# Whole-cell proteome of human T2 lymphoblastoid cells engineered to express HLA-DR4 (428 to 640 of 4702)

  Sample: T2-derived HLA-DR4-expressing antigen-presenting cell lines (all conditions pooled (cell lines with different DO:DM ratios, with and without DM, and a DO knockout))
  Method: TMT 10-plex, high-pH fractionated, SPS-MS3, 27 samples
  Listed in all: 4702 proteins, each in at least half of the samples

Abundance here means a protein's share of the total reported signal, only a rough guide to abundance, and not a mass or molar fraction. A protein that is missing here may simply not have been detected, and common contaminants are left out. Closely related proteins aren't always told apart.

  CBX3 (Chromobox protein homolog 3) [Q13185]; 0.054%
  SEPT9 (Septin 9, isoform CRA_a) [A0A024R8V0]; 0.054%
  A8K8D9 (Glucose-6-phosphate 1-dehydrogenase); 0.054%
  RECQL (ATP-dependent DNA helicase Q1) [P46063]; 0.054%
  NEK9 (NIMA (Never in mitosis gene a)-related kinase 9, isoform CRA_a) [A0A024R6D1]; 0.054%
  HEL-S-22 (Epididymis secretory protein Li 22) [V9HWE9]; 0.054%
  DDX18 (DEAD (Asp-Glu-Ala-Asp) box polypeptide 18, isoform CRA_b) [A0A024RAH8]; 0.054%
  NUP98 (Nuclear pore complex protein Nup98-Nup96) [P52948]; 0.054%
  SRSF1 (Serine/arginine-rich-splicing factor 1) [J3KTL2]; 0.054%
  CHERP (Calcium homeostasis endoplasmic reticulum protein) [J3QK89]; 0.053%
  RPL18A (Large ribosomal subunit protein eL20) [Q02543]; 0.053%
  PSMC6 (26S protease regulatory subunit 10B) [A0A087X2I1]; 0.053%
  EIF3S2 (Eukaryotic translation initiation factor 3 subunit I) [Q5U0F4]; 0.053%
  PSMC3 (26S proteasome regulatory subunit 6A) [P17980]; 0.053%
  EFTUD2 (116 kDa U5 small nuclear ribonucleoprotein component) [Q15029]; 0.053%
  HEL-S-276 (Proteasome subunit alpha type) [A0A0K0K1K4]; 0.053%
  FDPS (Farnesyl pyrophosphate synthase) [P14324]; 0.053%
  RBBP7 (Histone-binding protein RBBP7) [Q16576]; 0.053%
  FLII (Protein flightless-1 homolog) [Q13045]; 0.053%
  GOT1 (Aspartate aminotransferase, cytoplasmic) [P17174]; 0.053%
  RALY (RNA-binding protein Raly) [Q9UKM9]; 0.053%
  AIFM1 (Apoptosis-inducing factor 1, mitochondrial) [O95831]; 0.053%
  B3KXW5 (cDNA FLJ46199 fis, clone TESTI4007965, highly similar to AP-1 complex subunit gamma-1); 0.052%
  GTF2I (General transcription factor IIi isoform A) [X5DR09]; 0.052%
  STAT5A (Signal transducer and activator of transcription 5A) [P42229]; 0.052%
  PTMA (Prothymosin alpha) [H7C2N1]; 0.052%
  EPB41L2 (Band 4.1-like protein 2) [O43491]; 0.052%
  PNN (Pinin) [Q9H307]; 0.052%
  CARS1 (Cysteine--tRNA ligase, cytoplasmic) [P49589]; 0.052%
  MYCBP2 (E3 ubiquitin-protein ligase MYCBP2) [O75592]; 0.052%
  HEL-S-54e (Epididymis luminal protein 215) [Q6PUJ7]; 0.052%
  SLC25A3 (Solute carrier family 25 (Mitochondrial carrier phosphate carrier), member 3, isoform CRA_a) [A0A024RBE8]; 0.051%
  CLIC1 (Chloride intracellular channel protein 1) [O00299]; 0.051%
  SKP1 (S-phase kinase-associated protein 1) [P63208]; 0.051%
  SMARCC1 (SWI/SNF related, matrix associated, actin dependent regulator of chromatin, subfamily c, member 1) [Q58EY4]; 0.051%
  FKBP5 (Peptidyl-prolyl cis-trans isomerase FKBP5) [Q13451]; 0.051%
  SKIC3 (Superkiller complex protein 3) [Q6PGP7]; 0.051%
  ASNS (Asparagine synthetase [glutamine-hydrolyzing]) [P08243]; 0.051%
  ARHGDIB (Rho GDP-dissociation inhibitor 2) [P52566]; 0.051%
  ESD (S-formylglutathione hydrolase) [P10768]; 0.051%
  H1-3 (Histone H1.3) [P16402]; 0.051%
  FAM136A (Protein FAM136A) [Q96C01]; 0.051%
  RPL32 (60S ribosomal protein L32) [F8W727]; 0.051%
  B2R665 (cDNA, FLJ92810, highly similar to Homo sapiens protein phosphatase 1G (formerly 2C), magnesium-dependent, gamma isoform (PPM1G), mRNA); 0.051%
  B2R4D5 (Actin-related protein 2/3 complex subunit 3); 0.051%
  RPS18 (Small ribosomal subunit protein uS13) [P62269]; 0.051%
  VDAC2 (Voltage-dependent anion channel 2, isoform CRA_a) [A0A024QZN9]; 0.051%
  SET (SET) [Q5VXV3]; 0.05%
  CALM2 (Calmodulin) [E7EMB3]; 0.05%
  FADS2 (Acyl-CoA 6-desaturase) [O95864]; 0.05%
  PDIA6 (Protein disulfide-isomerase A6) [Q15084]; 0.05%
  A8K905 (cDNA FLJ77615, highly similar to Homo sapiens nucleolar complex associated 3 homolog (S. cerevisiae) (NOC3L), mRNA); 0.05%
  CDC37 (CDC37 cell division cycle 37 homolog (S. cerevisiae), isoform CRA_a) [A0A024R7B7]; 0.05%
  PITPNB (Phosphatidylinositol transfer protein beta isoform) [P48739]; 0.05%
  Q59EA2 (Coronin); 0.05%
  HIBCH (3-hydroxyisobutyryl-CoA hydrolase, mitochondrial) [Q6NVY1]; 0.05%
  NOC2L (Nucleolar complex protein 2 homolog) [Q9Y3T9]; 0.05%
  FMNL1 (Formin-like protein 1) [O95466]; 0.05%
  B2R983 (cDNA, FLJ94267, highly similar to Homo sapiens glutathione S-transferase omega 1 (GSTO1), mRNA); 0.05%
  H2AZ1 (Histone H2A.Z) [P0C0S5]; 0.05%
  BAZ1B (Tyrosine-protein kinase BAZ1B) [Q9UIG0]; 0.049%
  I1SRC5 (UBE2L3/KRAS fusion protein); 0.049%
  DNAJC9 (DnaJ homolog subfamily C member 9) [Q8WXX5]; 0.049%
  LTA4H (Leukotriene A-4 hydrolase) [P09960]; 0.049%
  RCN1 (Reticulocalbin-1) [Q15293]; 0.049%
  SRP68 (Signal recognition particle subunit SRP68) [Q9UHB9]; 0.049%
  MAPK1 (Mitogen-activated protein kinase) [Q1HBJ4]; 0.049%
  MTREX (Exosome RNA helicase MTR4) [P42285]; 0.049%
  OPA1 (Dynamin-like GTPase OPA1, mitochondrial) [O60313]; 0.049%
  HSD17B4 (Hydroxysteroid (17-beta) dehydrogenase 4, isoform CRA_b) [A0A0S2Z4J1]; 0.049%
  AP2A1 (AP-2 complex subunit alpha-1) [O95782]; 0.049%
  MTA2 (Metastasis-associated protein MTA2) [O94776]; 0.048%
  SUGT1 (Protein SGT1 homolog) [Q9Y2Z0]; 0.048%
  B4E1U9 (cDNA FLJ54776, highly similar to Cell division control protein 42 homolog); 0.048%
  DDX47 (Probable ATP-dependent RNA helicase DDX47) [Q9H0S4]; 0.048%
  RAD50 (DNA repair protein RAD50) [Q92878]; 0.048%
  Q9Y3E8 (CGI-150 protein); 0.048%
  RPS6 (40S ribosomal protein S6) [A2A3R6]; 0.048%
  TNPO1 (Transportin 1, isoform CRA_a) [A0A024RAM0]; 0.048%
  TCERG1 (Transcription elongation regulator 1) [O14776]; 0.048%
  EIF3E (Eukaryotic translation initiation factor 3 subunit E) [P60228]; 0.048%
  SYMPK (Symplekin) [Q92797]; 0.048%
  RPL13 (Large ribosomal subunit protein eL13) [P26373]; 0.048%
  SRSF11 (Serine/arginine-rich splicing factor 11) [Q05519]; 0.048%
  ACOT7 (Cytosolic acyl coenzyme A thioester hydrolase) [O00154]; 0.048%
  LRRFIP1 (Leucine-rich repeat flightless-interacting protein 1) [Q32MZ4]; 0.048%
  ACTR3 (ARP3 actin-related protein 3 homolog (Yeast), isoform CRA_a) [A0A024RAI1]; 0.048%
  SNX1 (Sorting nexin-1) [Q13596]; 0.048%
  BCAP31 (B-cell receptor-associated protein 31) [P51572]; 0.047%
  GEMIN5 (Gem-associated protein 5) [Q8TEQ6]; 0.047%
  GRHPR (Glyoxylate reductase/hydroxypyruvate reductase) [Q9UBQ7]; 0.047%
  A8K4T8 (Condensin complex subunit 2); 0.047%
  GLUD1 (Epididymis tissue sperm binding protein Li 18mP) [E9KL48]; 0.047%
  RPLP2 (Large ribosomal subunit protein P2) [P05387]; 0.047%
  ZC3H11A (Zinc finger CCCH domain-containing protein 11A) [O75152]; 0.047%
  EIF2A (Eukaryotic translation initiation factor 2A) [Q9BY44]; 0.047%
  NOP2 (28S rRNA (cytosine(4447)-C(5))-methyltransferase) [P46087]; 0.047%
  CYFIP2 (Cytoplasmic FMR1-interacting protein 2) [E7EVJ5]; 0.047%
  DDX27 (Probable ATP-dependent RNA helicase DDX27) [Q96GQ7]; 0.047%
  EIF2S1 (Eukaryotic translation initiation factor 2 subunit 1) [P05198]; 0.047%
  RANGAP1 (Ran GTPase-activating protein 1) [P46060]; 0.047%
  A8K5Y7 (cDNA FLJ78655, highly similar to Homo sapiens exportin 5 (XPO5), mRNA); 0.046%
  NHERF1 (Na(+)/H(+) exchange regulatory cofactor NHE-RF1) [O14745]; 0.046%
  NFKB2 (Nuclear factor NF-kappa-B p100 subunit) [Q00653]; 0.046%
  CLUH (Clustered mitochondria protein homolog) [O75153]; 0.046%
  EIF3D (Eukaryotic translation initiation factor 3 subunit D) [O15371]; 0.046%
  PML (Protein PML) [P29590]; 0.046%
  ARHGAP17 (Rho GTPase-activating protein 17) [Q68EM7]; 0.046%
  CUL4B (Cullin-4B) [Q13620]; 0.046%
  ASCC3 (Activating signal cointegrator 1 complex subunit 3) [Q8N3C0]; 0.046%
  HDGFL2 (Hepatoma-derived growth factor-related protein 2) [Q7Z4V5]; 0.046%
  RO60 (RNA-binding protein RO60) [P10155]; 0.046%
  B2R5M8 (Isocitrate dehydrogenase); 0.046%
  DDX46 (Probable ATP-dependent RNA helicase DDX46) [Q7L014]; 0.046%
  SLC25A1 (Plasma membrane citrate carrier) [D9HTE9]; 0.046%
  SART3 (Spliceosome associated factor 3, U4/U6 recycling protein) [Q15020]; 0.046%
  CTNNBL1 (Beta-catenin-like protein 1) [A0A087WUB9]; 0.046%
  TBCA (Tubulin-specific chaperone A) [E5RJD8]; 0.046%
  STAG2 (Cohesin subunit SA-2) [Q8N3U4]; 0.046%
  EDC4 (Enhancer of mRNA-decapping protein 4) [Q6P2E9]; 0.046%
  CPSF6 (Cleavage and polyadenylation specificity factor subunit 6) [Q16630]; 0.046%
  PTPN1 (Tyrosine-protein phosphatase non-receptor type 1) [P18031]; 0.046%
  BUB3 (Mitotic checkpoint protein BUB3) [O43684]; 0.046%
  ECHS1 (Enoyl-CoA hydratase, mitochondrial) [P30084]; 0.046%
  GNB1 (Guanine nucleotide binding protein (G protein), beta polypeptide 1, isoform CRA_a) [A0A024R056]; 0.045%
  RPL12 (Large ribosomal subunit protein uL11) [P30050]; 0.045%
  LUC7L2 (Putative RNA-binding protein Luc7-like 2) [Q9Y383]; 0.045%
  VPS13C (Intermembrane lipid transfer protein VPS13C) [Q709C8]; 0.045%
  KIAA0368 (Proteasome-associated protein ECM29 homolog) [J3KN16]; 0.045%
  B3KTJ9 (cDNA FLJ38393 fis, clone FEBRA2007212); 0.045%
  CACYBP (Calcyclin binding protein, isoform CRA_a) [A0A024R904]; 0.045%
  Q5U071 (High-mobility group box 2); 0.045%
  RPS24 (Small ribosomal subunit protein eS24) [P62847]; 0.045%
  ABCE1 (ATP-binding cassette sub-family E member 1) [P61221]; 0.045%
  TWF2 (Twinfilin-2) [Q6IBS0]; 0.045%
  PRPF40A (Pre-mRNA-processing factor 40 homolog A) [O75400]; 0.045%
  TOP2B (DNA topoisomerase 2) [E9PCY5]; 0.045%
  ETFB (Electron transfer flavoprotein subunit beta) [P38117]; 0.044%
  A8K586 (AP-3 complex subunit beta); 0.044%
  DAK (Dihydroxyacetone kinase 2 homolog (Yeast), isoform CRA_a) [A0A024R529]; 0.044%
  WARS1 (Tryptophan--tRNA ligase, cytoplasmic) [P23381]; 0.044%
  SAR1A (Small COPII coat GTPase SAR1A) [Q9NR31]; 0.044%
  YBX1 (Y-box-binding protein 1) [P67809]; 0.044%
  U2AF2 (Splicing factor U2AF 65 kDa subunit) [P26368]; 0.044%
  B4DUP2 (cDNA FLJ56155, highly similar to UTP--glucose-1-phosphate uridylyltransferase 2 (EC 2.7.7.9)); 0.044%
  RPL24 (Large ribosomal subunit protein eL24) [P83731]; 0.044%
  Q53FE8 (cDNA FLJ36526 fis, clone TRACH2003347, highly similar to NSFL1 cofactor p47); 0.044%
  ELAC2 (ElaC homolog 2 (E. coli), isoform CRA_b) [A0A0S2Z5M8]; 0.044%
  HEL-S-71 (Epididymis secretory protein Li 71) [V9HW41]; 0.044%
  RPS13 (Small ribosomal subunit protein uS15) [P62277]; 0.044%
  POLR2A (DNA-directed RNA polymerase II subunit RPB1) [P24928]; 0.044%
  APEX1 (DNA repair nuclease/redox regulator APEX1) [P27695]; 0.044%
  B7ZB83 (cDNA, FLJ79447, highly similar to Nucleosome assembly protein 1-like 4); 0.044%
  RPSA (40S ribosomal protein SA) [A0A0C4DG17]; 0.044%
  ASMTL (Probable bifunctional dTTP/UTP pyrophosphatase/methyltransferase protein) [O95671]; 0.043%
  CCAR1 (Cell division cycle and apoptosis regulator protein 1) [Q8IX12]; 0.043%
  ARHGEF1 (Rho guanine nucleotide exchange factor 1) [M0QZR4]; 0.043%
  SNRPB (Small nuclear ribonucleoprotein-associated proteins B and B') [A8MT02]; 0.043%
  ALDH9A1 (4-trimethylaminobutyraldehyde dehydrogenase) [P49189]; 0.043%
  NCAPG (Condensin complex subunit 3) [Q9BPX3]; 0.043%
  HEL-S-74 (Lactoylglutathione lyase) [V9HW62]; 0.043%
  MAP2K2 (Dual specificity mitogen-activated protein kinase kinase 2) [P36507]; 0.043%
  GNAI2 (Guanine nucleotide-binding protein G(i) subunit alpha-2) [P04899]; 0.043%
  LSP1 (Lymphocyte-specific protein 1) [P33241]; 0.043%
  PDLIM1 (PDZ and LIM domain protein 1) [O00151]; 0.043%
  MVP (Major vault protein) [Q14764]; 0.043%
  CPOX (Oxygen-dependent coproporphyrinogen-III oxidase, mitochondrial) [P36551]; 0.043%
  RPL35A (Large ribosomal subunit protein eL33) [P18077]; 0.043%
  DDX48 (DEAD (Asp-Glu-Ala-Asp) box polypeptide 48, isoform CRA_a) [A0A024R8W0]; 0.043%
  A8K492 (cDNA FLJ76789, highly similar to Homo sapiens methionine-tRNA synthetase (MARS), mRNA); 0.042%
  EEF1B2 (Eukaryotic translation elongation factor 1 beta 2, isoform CRA_a) [A0A024R3W7]; 0.042%
  VASP (Vasodilator-stimulated phosphoprotein isoform 1) [A0A024R0V4]; 0.042%
  LOC102724159 (Protein LOC102724159) [A0A0B4J2E5]; 0.042%
  RBM25 (RNA-binding protein 25) [P49756]; 0.042%
  Q8NFH9 (MLL/SEPTIN6 fusion protein); 0.042%
  GTPBP4 (Nucleolar GTP-binding protein 1) [D2CFK9]; 0.042%
  TTLL12 (Tubulin tyrosine ligase-like family, member 12, isoform CRA_a) [A0A024R4U3]; 0.042%
  PPP1CA (Serine/threonine-protein phosphatase PP1-alpha catalytic subunit) [P62136]; 0.042%
  HEL-S-2a (Epididymis secretory sperm binding protein Li 2a) [V9HW12]; 0.042%
  SARS (Serine--tRNA ligase, cytoplasmic) [Q5T5C7]; 0.042%
  DIS3 (Exosome complex exonuclease RRP44) [Q9Y2L1]; 0.042%
  PPA2 (Inorganic pyrophosphatase 2, mitochondrial) [Q9H2U2]; 0.042%
  IDH3A (Isocitrate dehydrogenase [NAD] subunit alpha, mitochondrial) [P50213]; 0.042%
  RPL18 (60S ribosomal protein L18) [J3QQ67]; 0.041%
  SEC24C (Protein transport protein Sec24C) [P53992]; 0.041%
  B7Z6G2 (cDNA FLJ56152, highly similar to Rho guanine nucleotide exchange factor 7); 0.041%
  CAPZA1 (F-actin-capping protein subunit alpha-1) [P52907]; 0.041%
  EFHD2 (EF-hand domain-containing protein D2) [Q96C19]; 0.041%
  CLASP1 (CLIP-associating protein 1) [F8WA11]; 0.041%
  RHOA (Ras homolog gene family, member A, isoform CRA_a) [A0A024R324]; 0.041%
  MTHFD2 (Bifunctional methylenetetrahydrofolate dehydrogenase/cyclohydrolase, mitochondrial) [P13995]; 0.041%
  DCTN1 (Dynactin subunit 1) [Q14203]; 0.041%
  B7Z3K9 (Fructose-bisphosphate aldolase); 0.041%
  TMPO (Lamina-associated polypeptide 2, isoform alpha) [P42166]; 0.041%
  XPNPEP1 (Xaa-Pro aminopeptidase 1) [Q9NQW7]; 0.041%
  ADSS2 (Adenylosuccinate synthetase isozyme 2) [P30520]; 0.041%
  RAP1B (RAP1B, member of RAS oncogene family, isoform CRA_a) [A0A024RB87]; 0.041%
  UTP14A (U3 small nucleolar RNA-associated protein 14 homolog A) [Q9BVJ6]; 0.041%
  RPL38 (Ribosomal protein L38, isoform CRA_a) [A0A024R8P8]; 0.041%
  RAB1A (H.sapiens ras-related Hrab1A protein) [Q5U0I6]; 0.041%
  CTPS1 (CTP synthase 1) [P17812]; 0.041%
  EIF3F (Eukaryotic translation initiation factor 3 subunit F) [B3KSH1]; 0.041%
  CD48 (CD48 antigen) [A0A087X1S7]; 0.041%
  NAA10 (N-alpha-acetyltransferase 10) [P41227]; 0.041%
  TPM4 (Tropomyosin alpha-4 chain) [P67936]; 0.041%
  RPS15A (Small ribosomal subunit protein uS8) [P62244]; 0.041%
  CSDE1 (Cold shock domain containing E1, RNA-binding, isoform CRA_a) [A0A024R0E2]; 0.041%
  VBP1 (von Hippel-Lindau binding protein 1, isoform CRA_b) [D3DWY7]; 0.04%
  AIP (Aryl hydrocarbon receptor interacting protein) [B7SBB1]; 0.04%
  RPL30 (Large ribosomal subunit protein eL30) [P62888]; 0.04%
  RPL29 (Ribosomal protein L29) [Q6IPI1]; 0.04%
  PRKCD (Protein kinase C delta type) [Q05655]; 0.04%
  RPS25 (Small ribosomal subunit protein eS25) [P62851]; 0.04%